## SAFB2, Scaffold attachment factor B2 in Macaca mulatta

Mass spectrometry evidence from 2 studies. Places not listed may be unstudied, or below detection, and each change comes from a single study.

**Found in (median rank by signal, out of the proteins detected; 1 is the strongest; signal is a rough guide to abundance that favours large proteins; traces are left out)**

thymus [#620 of 6800 (1 study)]
fallopian tube [#1100 of 6400 (1 study)]
skin of back [#1100 of 5300 (1 study)]
spleen [#1200 of 6400 (1 study)]
cecum [#1300 of 6500 (1 study)]
stomach [#1500 of 6600 (1 study)]
uterus [#1300 of 4800 (1 study)]
ovary [#1300 of 4400 (1 study)]
kidney [#1500 of 5900 (1 study)]
lung [#1600 of 6200 (1 study)]
ileocecum [#1500 of 5300 (1 study)]
hippocampus [#1700 of 5800 (1 study)]
facial skin [#1400 of 3400 (1 study)]
pancreas [#1900 of 5300 (1 study)]
carotid artery [#2100 of 4500 (1 study)]
duodenum [#2500 of 5900 (1 study)]
adrenal gland [#2800 of 7100 (1 study)]
pituitary gland [#3300 of 7200 (1 study)]
liver [#3300 of 4900 (1 study)]

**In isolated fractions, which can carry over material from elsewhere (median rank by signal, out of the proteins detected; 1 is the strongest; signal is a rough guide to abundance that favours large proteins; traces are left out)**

prefrontal cortex, heat-stable fraction [#190 of 1200 (1 study)]